## ALDH6A1 (Aldehyde dehydrogenase 6 family member A1) in Felis catus

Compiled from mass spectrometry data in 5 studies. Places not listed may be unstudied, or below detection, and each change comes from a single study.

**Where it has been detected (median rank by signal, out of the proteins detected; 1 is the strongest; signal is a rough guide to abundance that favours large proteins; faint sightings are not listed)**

- renal cortex [no. 68 of 2600 (1 study)]
- renal medulla [no. 70 of 2400 (1 study)]
- heart [no. 91 of 530 (1 study)]
- oocytes [no. 240 of 3200 (1 study)]
- adipose tissue [no. 120 of 350 (1 study)]
- connective tissue [no. 490 of 1800 (1 study)]
- skeletal muscle [no. 530 of 2100 (1 study)]
- brain [no. 480 of 1300 (1 study)]